== mec-8 (Mec-8 protein), Caenorhabditis elegans ==

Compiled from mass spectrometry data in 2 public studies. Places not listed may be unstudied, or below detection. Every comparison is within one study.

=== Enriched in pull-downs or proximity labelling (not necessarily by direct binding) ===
unmodified C RNA bait vs beads only [streptavidin bead pull-downs from gravid adult Caenorhabditis elegans lysate]: quantified only in unmodified C (n=3)
UV-crosslinked vs non-crosslinked oligo(dT) capture, wild type [oligo(dT) pull-downs from young adult wild-type Caenorhabditis elegans worms]: quantified only in WT crosslinked (n=2)
UV-crosslinked vs non-crosslinked oligo(dT) capture, vhl-1(ok161) mutant [oligo(dT) pull-downs from young adult vhl-1(ok161) mutant Caenorhabditis elegans worms]: quantified only in vhl-1 crosslinked (n=2)